PF3D7_1212900 Bromodomain protein 2, putative, Plasmodium falciparum

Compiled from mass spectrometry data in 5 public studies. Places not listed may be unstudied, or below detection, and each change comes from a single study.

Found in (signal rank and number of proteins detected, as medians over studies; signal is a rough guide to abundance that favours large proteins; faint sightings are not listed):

- asexual blood stage (Plasmodium falciparum with Homo sapiens): rank 1000 of 5900 (1 study)
- gametocytes: rank 1300 of 4300 (1 study)
- cultured cells: rank 1500 of 3800 (2 studies, 640 to 2300)
- cultured cells (Plasmodium falciparum with Homo sapiens): rank 1400 of 2600 (1 study)

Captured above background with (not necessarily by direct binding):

- GFP-trap pull-downs from nuclear extract of mixed-stage asexual Plasmodium falciparum 3D7 parasites | PHD2-GFP pull-down vs control beads | 2.3-fold (n=4)
- GFP-trap pull-downs from nuclear extract of mixed-stage asexual Plasmodium falciparum 3D7 parasites | BDP1-GFP pull-down vs control beads | 39-fold (n=4)
- GFP-trap pull-downs from nuclear extract of mixed-stage asexual Plasmodium falciparum 3D7 parasites | TAF1/BDP5-GFP pull-down vs control beads | 3.9-fold (n=4)
- GFP-trap pull-downs from nuclear extract of mixed-stage asexual Plasmodium falciparum 3D7 parasites | PF3D7_0306100-GFP pull-down vs control beads | 15-fold (n=4); this study has 6 more such comparisons